# Mus musculus Tumor necrosis factor (Tnf)

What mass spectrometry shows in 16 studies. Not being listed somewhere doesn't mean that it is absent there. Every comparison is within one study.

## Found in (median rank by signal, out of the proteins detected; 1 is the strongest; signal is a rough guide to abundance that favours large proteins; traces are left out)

* RAW264.7 cells (Mus musculus with Streptococcus suis) | #550 of 2800 (1 study)
* RAW264.7 cells | #1400 of 3000 (2 studies, 320 to 2400)
* T-cell blasts | #2700 of 4100 (1 study)
* cytotoxic T cells | #3700 of 6800 (2 studies, 3700 to 3800)
* CD8+ T cells | #4900 of 7900 (1 study)

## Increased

* methyl beta-cyclodextrin (6 h) vs vehicle, in membrane fraction of bone marrow cells from INR leukemic mice cultured ex vivo: 2-fold (n=3)
* methyl beta-cyclodextrin (24 h) vs vehicle, in membrane fraction of bone marrow cells from INR leukemic mice cultured ex vivo: 2.6-fold (n=3)
* Spg11 knockout vs wild type, both after LPS priming and intracellular LPS, in 20,000×g organelle pellet of bone marrow-derived macrophages from mice: 1.9-fold (n=4)
* CD3/CD28 activation for 24 h vs non-stimulated, empty vector, in primary CD4+ T cells from mice transduced with an empty vector: quantified only in Control 24 h (n=4)
* CD3/CD28 activation for 48 h vs non-stimulated, empty vector, in primary CD4+ T cells from mice transduced with an empty vector: quantified only in Control 48 h (n=4)
* TCR restimulation (4 h) vs unstimulated, in cytotoxic CD8+ T cells (CTL) generated in culture from P14 TCR-transgenic mouse lymphocytes: 130-fold (n=3)
* LPS (6 h) vs untreated, in immortalized mouse macrophages (wild type): 2.7-fold (n=3)
* LPS (6 h) vs untreated, in MARCKS knockout cells, in immortalized mouse macrophages with CRISPR MARCKS knockout: 2.5-fold (n=3)
* bafilomycin A1 vs mock, in MutuDC dendritic cell line from mouse: quantified only in BafA1 (n=3)
* DMXAA (4 h) vs DMSO, in serum-free conditioned medium of mouse RAW264.7 macrophage cells: 130-fold (n=3)
* single LPS stimulation (6 h) vs untreated, in serum-free culture medium (secretome) of mouse RAW264.7 macrophages: 46-fold (n=4)
* LPS (24 h) vs untreated, in serum-free culture medium (secretome) of mouse RAW 264.7 macrophage cells: 1200-fold (n=3)

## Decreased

* PI3K p110δ inhibitor IC87114 vs vehicle, both TCR restimulated for 4 h, in cytotoxic CD8+ T cells (CTL) generated in culture from P14 TCR-transgenic mouse lymphocytes: 5.9-fold (n=3)
* MEK inhibitor PD184252 vs vehicle, both TCR stimulated for 4 h, in secreted proteins in serum-free culture supernatant of in vitro activated and expanded CD8+ cytotoxic T cells (CTL) from P14 TCR-transgenic mice: 20-fold (n=3)
* PDK1 inhibitor vs vehicle, both TCR stimulated for 4 h, in secreted proteins in serum-free culture supernatant of in vitro activated and expanded CD8+ cytotoxic T cells (CTL) from P14 TCR-transgenic mice: 8.8-fold (n=3)
* PP2 vs vehicle, both TCR stimulated for 4 h, in secreted proteins in serum-free culture supernatant of in vitro activated and expanded CD8+ cytotoxic T cells (CTL) from P14 TCR-transgenic mice: 5.9-fold (n=3)
* doxycycline (4.5 h) vs untreated, both restimulated with anti-CD3, in mouse cytotoxic T lymphocytes (CD8+ effector T cells) expanded in culture: 2-fold (n=4)
* repeated LPS stimulation (LPS-tolerant) vs single LPS stimulation, in serum-free culture medium (secretome) of mouse RAW264.7 macrophages: 16-fold (n=4)

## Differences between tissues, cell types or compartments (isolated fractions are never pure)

* TIS vs parental cell lysate, in Mus musculus T-cell blasts: 14-fold higher (n=3)
* exosomes vs parental cell lysate, in Mus musculus T-cell blasts: 11-fold higher (n=3)
* TIS vs parental cell lysate, in Mus musculus T-cell blasts: 8-fold higher (n=3)
* exosomes vs parental cell lysate, in Mus musculus T-cell blasts: 7.1-fold higher (n=3)

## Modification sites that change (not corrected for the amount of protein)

* S5 phosphorylation (P06804): EPO vs untreated, wild-type JAK2, in mouse Ba/F3 pro-B cells expressing JAK2: 2.4-fold higher (n=4)
* S5 phosphorylation (P06804): ruxolitinib and EPO vs EPO alone, wild-type JAK2, in mouse Ba/F3 pro-B cells expressing JAK2: 2.9-fold lower (n=4)